== Pde4d (3',5'-cyclic-AMP phosphodiesterase 4D) in Rattus norvegicus ==

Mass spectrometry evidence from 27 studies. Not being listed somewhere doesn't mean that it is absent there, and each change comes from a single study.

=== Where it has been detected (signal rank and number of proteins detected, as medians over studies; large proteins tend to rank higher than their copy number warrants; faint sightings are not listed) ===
• medial prefrontal cortex: no. 970 of 4500 (1 study)
• lateral septum: no. 1200 of 3800 (1 study)
• nucleus accumbens: no. 2000 of 5900 (2 studies, 1700 to 2400)
• frontal cortex: no. 2200 of 5800 (2 studies)
• hippocampus: no. 2400 of 5200 (6 studies, 1100 to 2800)
• brain: no. 1900 of 3400 (4 studies, 130 to 4100)
• neocortex: no. 2000 of 3300 (1 study)
• INS-1 832/13 cells: no. 2100 of 3200 (1 study)
• spinal cord: no. 3100 of 6600 (3 studies, 2400 to 3900)
• INS-1E cells: no. 3900 of 10000 (1 study)
• neurointermediate lobe of pituitary: no. 3700 of 7400 (2 studies, 2900 to 4600)
• cerebellum molecular layer: no. 3100 of 5100 (1 study)
• primitive heart tube: no. 3800 of 7100 (1 study)
• cardiomyocytes: no. 3700 of 5500 (1 study)
• heart: no. 4500 of 6700 (1 study)

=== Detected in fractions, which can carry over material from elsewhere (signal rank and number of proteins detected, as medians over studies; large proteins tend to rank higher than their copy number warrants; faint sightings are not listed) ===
• INS-1E cells, cytoplasm: no. 1700 of 6800 (1 study)

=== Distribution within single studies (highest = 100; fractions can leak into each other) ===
• fractions of INS-1E cells: cytoplasm 100, whole 31, nucleus 7, membranes 4

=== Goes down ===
• Tbx18 transduction vs GFP transduction [neonatal rat ventricular myocytes in culture]: 1.4-fold (n=5)

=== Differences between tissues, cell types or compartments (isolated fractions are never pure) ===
• cytoplasm vs total lysate [Rattus norvegicus INS-1E cells]: 2.5-fold higher (n=3)
• membrane fraction vs total lysate [Rattus norvegicus INS-1E cells]: 8.5-fold lower (n=3)
• nucleus vs total lysate [Rattus norvegicus INS-1E cells]: 4.4-fold lower (n=3)